## Central carbon metabolites in mature human SGBS adipocytes at day 12 versus preadipocytes

Human SGBS preadipocytes were differentiated for 12 days into mature, lipid-laden adipocytes using a serum-free hormonal protocol that includes insulin, cortisol and, at the start, a PPARγ agonist. Mature cells are compared with day-0 preadipocytes. Glycolytic and TCA cycle intermediates were measured by targeted LC-MS/MS.

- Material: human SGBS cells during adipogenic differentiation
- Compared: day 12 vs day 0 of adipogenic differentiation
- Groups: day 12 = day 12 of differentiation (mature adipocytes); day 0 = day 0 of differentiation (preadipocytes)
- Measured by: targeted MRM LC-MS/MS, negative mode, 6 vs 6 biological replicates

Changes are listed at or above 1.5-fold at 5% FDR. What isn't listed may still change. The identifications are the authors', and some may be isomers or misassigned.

Of 14 compounds tested, 9 were higher and 4 lower in “day 12” than in “day 0”.

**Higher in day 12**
molecule,fold_change,same_direction_in
Glucose 6-phosphate,6.6×,5/5
Fructose 6-phosphate,6×,5/6
Acetyl-CoA,5.7×,6/6
Fumaric acid,2.8×,5/6
Oxaloacetic acid,2.4×,6/6
Malic acid,2.3×,5/6
3-Phosphoglyceric acid,2.3×,5/6
Phosphoenolpyruvic acid,2.2×,5/6
Pyruvic acid,1.9×,5/6

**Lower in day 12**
metabolite,fold_change,same_direction_in
Citric acid,7.8×,6/6
Succinic acid,7.8×,6/6
2-Oxoglutaric acid,6.9×,6/6
Aconitic acid,6.3×,6/6

Glucose 6-phosphate, fructose 6-phosphate and acetyl-CoA are each roughly six-fold higher in mature adipocytes. Citrate, succinate, 2-oxoglutarate and aconitate are all several-fold lower. One of the day-12 cultures departed from the others, so the sizes of the changes are somewhat uncertain.